## TRIM11 (E3 ubiquitin-protein ligase TRIM11) in Homo sapiens [Q96F44]

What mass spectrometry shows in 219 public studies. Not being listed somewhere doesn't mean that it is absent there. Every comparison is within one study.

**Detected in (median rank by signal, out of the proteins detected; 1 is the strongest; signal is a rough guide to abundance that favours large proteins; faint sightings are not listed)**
451Lu cells: rank 610 of 4000 (1 study)
cholangiocytes: rank 2500 of 7500 (1 study)
colon goblet cells: rank 2500 of 6800 (1 study)
1321N1 cells: rank 3200 of 11000 (1 study)
transplanted colon organoids: rank 2500 of 6700 (1 study)
melanoma cells: rank 2800 of 7400 (1 study)
colon organoids: rank 2900 of 7500 (1 study)
AML cells: rank 2800 of 6600 (1 study)
MD55A3 cells: rank 3000 of 7700 (1 study)
SNU-387 cells: rank 2700 of 6300 (2 studies, 2700 to 2800)
KBM-7 cells: rank 3000 of 7500 (1 study)
Flp-In T-REx 293 cells: rank 3300 of 8300 (1 study)
SK-MEL-28 cells: rank 3700 of 11000 (1 study)
trophectoderm-like cells: rank 3400 of 8600 (1 study)
EGI-1 cells: rank 2900 of 5800 (1 study)
K562 cells: rank 3200 of 7100 (13 studies, middle half 2800 to 3700)
KM12 cells: rank 3200 of 6700 (1 study)
lymphoma cell lines: rank 3800 of 9100 (1 study)
Hs 578T cells: rank 2900 of 5500 (1 study)
TEX cells: rank 3300 of 6800 (1 study)
SUM159PT cells: rank 3300 of 6400 (1 study)
HT-1080 cells: rank 3800 of 8500 (2 studies, 3400 to 4200)
T cells: rank 2700 of 4400 (1 study)
NALM-6 cells: rank 3800 of 8100 (1 study)
MelJuSo cells: rank 3500 of 6700 (1 study)
BT-474 cells: rank 3800 of 8000 (2 studies, 2900 to 4700)
AGS cells: rank 3200 of 5300 (3 studies, 3000 to 3300)
CD4+ CAR-T cells: rank 3100 of 5100 (1 study)
HCT116 cells: rank 4000 of 8300 (7 studies, 3300 to 5400)
IMR-90 cells: rank 3800 of 7500 (1 study)
THP-1 cells: rank 3400 of 5900 (3 studies, 2400 to 3700)
MDA-MB-468 cells: rank 4100 of 8800 (2 studies, 3900 to 4400)
QBI-293 cells: rank 3700 of 7000 (1 study)
Kasumi-1 cells: rank 2900 of 4200 (1 study)
HEK293T cells: rank 4000 of 7800 (11 studies, middle half 3600 to 4400)
OE33 cells: rank 3400 of 5500 (1 study)
SU.86.86 cells: rank 4100 of 7900 (1 study)
HAP1 cells: rank 4100 of 8100 (4 studies, 3800 to 4500)
AC16 cells: rank 3700 of 6500 (2 studies, 3600 to 3800)
Flp-In 293 cells: rank 4100 of 7700 (1 study)
JJN-3 cells: rank 4300 of 8400 (1 study)
glioma stem cells: rank 4000 of 7000 (1 study)
cancer-associated fibroblasts: rank 3900 of 6700 (2 studies, 3300 to 4400)
LM2 cells: rank 4100 of 7400 (1 study)
DU145 cells: rank 3700 of 6200 (2 studies, 3300 to 4200)
lung: rank 4400 of 8800 (1 study)
HEK293 cells: rank 4200 of 7700 (14 studies, middle half 3800 to 4700)
H460 cells: rank 3900 of 6500 (1 study)
MFM223 and MDA-MB-231 cells: rank 4000 of 6900 (1 study)
jejunal enteroids: rank 3900 of 6700 (1 study)
OPM-2 cells: rank 4400 of 8100 (1 study)
A375 cells: rank 4400 of 8000 (5 studies, 2900 to 5400)
RC-K8 cells: rank 4300 of 7800 (1 study)
OVCAR-8 cells: rank 4000 of 6600 (1 study)
A431 cells: rank 4400 of 8000 (2 studies, 3900 to 4800)
SW1990 cells: rank 4100 of 7000 (1 study)
LP-1 cells: rank 4400 of 8100 (1 study)
NCI-H929 cells: rank 4600 of 8500 (1 study)
MIA PaCa-2 cells: rank 4000 of 6500 (2 studies, 3500 to 4400)
OECM-1 cells: rank 4100 of 6700 (1 study)
Jurkat cells: rank 4300 of 7500 (8 studies, middle half 3300 to 4900)
colon cancer cells: rank 3900 of 6100 (1 study)
MEL202 R625G-DEG cells: rank 4500 of 7900 (1 study)
granulosa cells: rank 3800 of 5700 (1 study)
H1299 cells: rank 4400 of 7500 (2 studies, 3700 to 5000)
Huh7 cells: rank 4600 of 8200 (5 studies, 1800 to 5100)
HUVEC-CS cells: rank 3900 of 5900 (1 study)
PC-3 cells: rank 4600 of 8300 (2 studies, 4400 to 4800)
SW480 cells: rank 4600 of 8200 (4 studies, 4500 to 5100)
U-87 MG cells: rank 4600 of 7900 (2 studies, 4300 to 4800)
T47D cells: rank 4000 of 5900 (1 study)
LPS141 cells: rank 4200 of 6600 (1 study)
MCF7 cells: rank 4400 of 7300 (6 studies, 2700 to 5300)
KM12C cells: rank 4300 of 6800 (1 study)
TIG-3 cells: rank 4200 of 6700 (1 study)
cultured breast cell line: rank 4300 of 6900 (1 study)
U2OS cells: rank 4600 of 7800 (6 studies, 2700 to 5800)
HaCaT cells: rank 5000 of 9000 (2 studies, 4700 to 5300)
SK-MEL-2 cells: rank 4300 of 6600 (1 study)
NCI-H2030 cells: rank 4200 of 6200 (1 study)
cancer cell lines: rank 4400 of 6600 (1 study)
HT-29 cells: rank 5200 of 9400 (2 studies, 4900 to 5600)
A549 cells: rank 4800 of 8000 (7 studies, 4100 to 5800)
head and neck squamous cell carcinoma tumor: rank 5200 of 9200 (1 study)
KM12SM cells: rank 4400 of 6700 (1 study)
iPSC-derived cardiomyocytes: rank 5700 of 11000 (1 study)
OCI-Ly1 cells: rank 4900 of 7900 (1 study)
HepG2 cells: rank 4900 of 8000 (6 studies, 1900 to 6300)
T-REx-293 cells: rank 5200 of 8900 (1 study)
H441 cells: rank 4900 of 7700 (2 studies, 4700 to 5000)
SH-SY5Y cells: rank 5100 of 8400 (5 studies, 2800 to 5900)
EBC-1 cells: rank 4700 of 7100 (1 study)
A2780 cells: rank 4800 of 7600 (2 studies, 4500 to 5100)
mesenchymal stem cells: rank 4600 of 6800 (1 study)
HMC3 cells: rank 5000 of 8100 (2 studies, 4600 to 5400)
induced pluripotent stem cells: rank 5000 of 7900 (8 studies, middle half 4200 to 5100)
K029A cells: rank 4500 of 6600 (1 study)
PANC-1 cells: rank 5200 of 8500 (2 studies, 4500 to 5800)
MDA-MB-231 cells: rank 4900 of 7700 (5 studies, 3100 to 5900)
1BR3-hTERT cells: rank 4900 of 7400 (1 study)
BLM cells: rank 5000 of 7700 (1 study)
MM.1S cells: rank 5000 of 7600 (2 studies, 4600 to 5300)
SNU-C5 cells: rank 5100 of 8000 (1 study)
iPSC-derived macrophages: rank 5400 of 9100 (1 study)
mobilized peripheral blood CD34+ cells: rank 5200 of 8300 (1 study)
placenta barrier model: rank 4800 of 7000 (1 study)
SK-MEL-147 cells: rank 5100 of 8000 (1 study)
HEK293 Flp-In cells: rank 5300 of 8400 (1 study)
hESC-derived organoids: rank 4900 of 7200 (1 study)
SW620 cells: rank 5000 of 7300 (2 studies, 4700 to 5200)
LS180 cells: rank 6000 of 11000 (1 study)
SNU-C5 cells (Homo sapiens with Escherichia coli): rank 5500 of 9100 (1 study)
leukemic stem/progenitor cells: rank 5200 of 7800 (1 study)
prostate cancer cells: rank 5800 of 9600 (1 study)
LNCaP cells: rank 5200 of 7800 (2 studies, 4700 to 5700)
U937 cells: rank 5000 of 7300 (1 study)
lentoid bodies: rank 5500 of 8700 (1 study)
embryoid bodies: rank 5800 of 9500 (1 study)
KYSE-270 cells: rank 5400 of 8300 (1 study)
NCI-H1975 cells: rank 5300 of 7900 (1 study)
embryonic stem cells: rank 5600 of 8900 (1 study)
HMy2.C1R cells: rank 5300 of 7700 (1 study)
MCF10A cells: rank 5600 of 8400 (2 studies, 4700 to 6500)
foreskin fibroblasts: rank 5800 of 8800 (1 study)
lung endothelial cells: rank 5700 of 8500 (1 study)
aortic endothelial cells: rank 5800 of 8600 (1 study)
SEM cells: rank 5700 of 8100 (1 study)
brain endothelial cells: rank 5900 of 8500 (1 study)
kidney tubular epithelial cells: rank 6200 of 9200 (1 study)
iPSC-derived dopaminergic neurons: rank 6100 of 8800 (1 study)
Merkel cell carcinoma xenograft tumor (Homo sapiens with Mus musculus): rank 6900 of 11000 (1 study)
NCI-H660 cells: rank 6500 of 9500 (1 study)
colorectal tumor: rank 7000 of 10000 (1 study)

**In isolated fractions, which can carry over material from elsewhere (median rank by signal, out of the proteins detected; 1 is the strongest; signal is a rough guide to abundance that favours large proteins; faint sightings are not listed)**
IMR-90 cells, soluble fraction: rank 2000 of 7100 (1 study)

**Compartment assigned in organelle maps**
nucleus: U2OS cells, NCI-H2009 cells

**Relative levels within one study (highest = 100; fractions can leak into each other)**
SU.86.86 cells 100, KYSE-270 cells 40, COR-L24 cells 18, TT cells 11
K562 cells 100, NOMO-1 cells 33, MOLM-16 cells 32

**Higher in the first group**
human 22Rv1 prostate cancer cells vs human RWPE-1 benign prostate epithelial cells; 22Rv1 prostate cancer cells vs benign RWPE-1 cells, both in MEM: 1.6-fold (n=3)
BRAF-inhibitor-resistant human A375R melanoma cells selected with PLX4032 vs human A375 melanoma cells; BRAF-inhibitor-resistant A375R vs parental A375, both DMSO-treated: 1.7-fold (n=4)
human ASC/TERT1 adipose-derived mesenchymal stem cells carrying a control shRNA vector; osteogenic induction for 14 days vs growth medium (day 0), control shRNA cells: 1.8-fold (n=3)
primary B cells isolated from human peripheral blood and cultured; EBV infection (2 days) vs uninfected: 1.5-fold (n=3)
primary B cells isolated from human peripheral blood and cultured; EBV infection (4 days) vs uninfected: 1.7-fold (n=3)
primary B cells isolated from human peripheral blood and cultured; EBV infection (7 days) vs uninfected: 1.7-fold (n=3)
cultured human cells; FBL knockdown vs scrambled control, 48 h: 1.6-fold (n=3)
human HCT116 cells with auxin-inducible degron-tagged UPF1; auxin-induced UPF1 depletion (24 h) vs DMSO: 1.5-fold (n=4)
cytosolic fraction of human HEK293 cells; MG132 vs untreated, in wild type: 2-fold (n=3)
cytosolic fraction of human HEK293 cells; MG132 vs untreated, in Tim8b knockout: 1.9-fold (n=3)
human HEK293T cells; MLN4924 (2 µM, 24 h) vs DMSO: 2.1-fold (n=3)
human HEK293T cells; MG132 vs DMSO in complete medium: 5.5-fold (n=4)
human HEK293T cells; MLN4924 vs DMSO in complete medium: 2.1-fold (n=4)
human HEK293T cells; MG132 vs DMSO in cysteine-free medium: 3.7-fold (n=4)
human HEK293T cells; MLN4924 vs DMSO in cysteine-free medium: 1.6-fold (n=4)
lysosomes isolated by Lyso-IP from human K562 CRISPRi cells (total lysosomal extract); ATP6V1E1 knockdown vs non-targeting control: 1.4-fold (n=3)
human MCF7 breast cancer cells; long-term estrogen-deprived (LTED) cells in their own estrogen-free medium vs parental cells in normal medium: 1.6-fold (n=3)
human PaTu-8988T pancreatic cancer cells; 5 uM brequinar (24 h) vs DMSO: 1.3-fold (n=3)
in vitro differentiated human SGBS adipocytes; 10 µM TBBPA vs DMSO (4 days): 1.7-fold (n=4)
in vitro differentiated human SGBS adipocytes; 10 µM TBBPA vs DMSO (8 days): 1.6-fold (n=4)
human VCaP prostate cancer cells after 2 days in hormone-deprived medium; 1 nM R1881 for 14 h vs DMSO: 1.7-fold (n=3)

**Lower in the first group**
human 1BR3-hTERT immortalized fibroblasts; 6 Gy irradiation (48 h) vs untreated, in PBRM1 knockout cells: 1.7-fold (n=2)
human A375 melanoma cells; CR-1-31-B (10 nM, 36 h) vs DMSO: 1.7-fold (n=4)
10-week cortical organoids differentiated from human induced pluripotent stem cells vs human induced pluripotent stem cells (UCLiOO017-A-1 line); cortical organoids (IDMA medium) vs undifferentiated iPSCs: quantified only in iPSC (n=3)
human HEK293 cells; BI03058451 (1 µM, 24 h) vs DMSO: 1.6-fold (n=3)
human HEK293 cells; cycloheximide (100 µg/ml, 24 h) vs DMSO: 1.6-fold (n=3)
human HEK293 cells; CC-885 (1 µM, 24 h) vs DMSO: 1.6-fold (n=3)
human HL-60 acute myeloid leukemia cells; venetoclax-azacitidine resistant subline vs parental: 1.7-fold (n=4)
human HMC3 microglial cells; Torin2 (24 h) vs DMSO: 1.7-fold (n=3)
human hiPSC-derived Ngn2-induced neurons vs human hiPSCs; Ngn2-induced neurons (18 days) vs hiPSCs: 11-fold (n=2)
H9 human embryonic stem cells differentiating into induced neurons by NGN2 induction; day 2 vs day 0 of neuronal differentiation: 1.7-fold (n=2)
H9 human embryonic stem cells differentiating into induced neurons by NGN2 induction; day 4 vs day 0 of neuronal differentiation: 2.6-fold (n=2)
H9 human embryonic stem cells differentiating into induced neurons by NGN2 induction; day 6 vs day 0 of neuronal differentiation: 2.8-fold (n=2)
H9 human embryonic stem cells differentiating into induced neurons by NGN2 induction; day 8 vs day 0 of neuronal differentiation: 2.9-fold (n=2); this study has 2 more such comparisons
human iPSC-derived cells carrying doxycycline-inducible NGN2, cultured feeder-free; day 7 of neuronal induction vs undifferentiated iPSCs: 2.3-fold (n=3)
human iPSC-derived cells carrying doxycycline-inducible NGN2, cultured feeder-free; day 14 of neuronal induction vs undifferentiated iPSCs: 2.1-fold (n=3)
human KOLF2.1J iPSCs differentiated into neurons in culture; day 3 of neuronal differentiation vs undifferentiated iPSCs: 2.4-fold (n=5)
human KOLF2.1J iPSCs differentiated into neurons in culture; day 7 of neuronal differentiation vs undifferentiated iPSCs: 4.2-fold (n=5)
human KOLF2.1J iPSCs differentiated into neurons in culture; day 10 of neuronal differentiation vs undifferentiated iPSCs: 6.1-fold (n=5)
human KOLF2.1J iPSCs differentiated into neurons in culture; day 14 of neuronal differentiation vs undifferentiated iPSCs: 4.8-fold (n=5); this study has 2 more such comparisons
human Ff-I01 iPSCs differentiated into hepatocyte-like cells in 2D culture; day 4 of differentiation vs day 0 iPSCs: 1.6-fold (n=2)
human Ff-I01 iPSCs differentiated into hepatocyte-like cells in 2D culture; day 9 of differentiation vs day 0 iPSCs: 1.5-fold (n=3)
human Ff-I01 iPSCs differentiated into hepatocyte-like cells in 2D culture; day 11 of differentiation vs day 0 iPSCs: 2-fold (n=3)
human Ff-I01 iPSCs differentiated into hepatocyte-like cells in 2D culture; day 13 of differentiation vs day 0 iPSCs: 2.5-fold (n=3); this study has 2 more such comparisons
human jejunal enteroids derived from adult stem cells; apical-out suspension culture vs Matrigel culture, both in differentiation medium for 6 days: 2.1-fold (n=4)
human K029A melanoma cells; chronic BRAF-inhibitor resistant vs parental, both DMSO-treated: 1.4-fold (n=3)
NP-40-soluble proteins of human K562 cells; heat shock (0 h recovery) vs mock shock: 1.3-fold (n=3)
human LNCaP cells; compound T (48 h) vs DMSO: 1.7-fold (n=3)
human MD55A3 melanoma cells; IFNγ (250 U/ml, 48 h) vs untreated: 16-fold (n=2)
Mel-167 circulating melanoma tumor cell line with doxycycline-inducible CTTN shRNA; doxycycline-induced CTTN knockdown vs uninduced: 1.7-fold (n=3)
human MM1.S multiple myeloma cells; dexamethasone plus spironolactone 10 µM vs solvent control: 1.6-fold (n=4)
human MM.1S multiple myeloma cells; E14 (1 µM, 18 h) vs DMSO: 5.4-fold (n=4)
human NB1 neuroblastoma cells; ALKAL2 with lorlatinib vs ALKAL2 alone, 24 h: 1.3-fold (n=2)
human PC3 cells; compound T (48 h) vs DMSO: 1.8-fold (n=3)
human SK-N-BE2 neuroblastoma cells expressing Cas9; MPP8 knockout vs non-targeting control: quantified only in NTC control (n=3)
PMA-differentiated human THP-1 macrophages; MVA infection (12 h) vs mock-infected (12 h): 1.5-fold (n=2)
PMA-differentiated human THP-1 macrophages; MVA infection with cytosine arabinoside (12 h) vs mock-infected (12 h): 1.5-fold (n=2)

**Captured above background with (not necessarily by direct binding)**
anti-HA pull-downs from human A375 melanoma cells; HA-EDEM2 pull-down vs empty vector pull-down: 7.8-fold (n=3)
probe-labelling pull-downs from human HEK293 MSR cells; 10 uM Rabazi probe vs 10 uM rabeprazole without azide: 4.8-fold (n=3)
streptavidin pull-downs of biotinylated proteins from human HEK293T cells expressing miniTurbo fusions; ZNF746 miniTurbo pull-down (DMSO) vs NLS-miniTurbo control: quantified only in ZNF746 DMSO (n=3)

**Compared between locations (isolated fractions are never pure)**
Homo sapiens HEK293F cells; nuclear fraction vs cytoplasmic fraction: 2.6-fold higher (n=4)

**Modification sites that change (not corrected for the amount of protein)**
S85 phosphorylation (Q96F44): human Jurkat T cells; activation for 6 h vs unstimulated: 2.2-fold lower (n=3)
S85 phosphorylation (Q96F44): human pancreatic tissue; pancreatic tumor vs non-tumor tissue: 3.9-fold higher (n=15)